TOMM70 – Translocase of outer mitochondrial membrane 70 in Felis catus [A0ABI7X7H0]

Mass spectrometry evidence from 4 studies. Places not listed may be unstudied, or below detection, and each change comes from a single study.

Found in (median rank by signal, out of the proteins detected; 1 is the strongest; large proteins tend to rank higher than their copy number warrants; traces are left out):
oocytes | no. 270 of 3200 (1 study)
renal cortex | no. 380 of 2600 (1 study)
renal medulla | no. 400 of 2400 (1 study)
brain | no. 800 of 1300 (1 study)
skeletal muscle | no. 1300 of 2100 (1 study)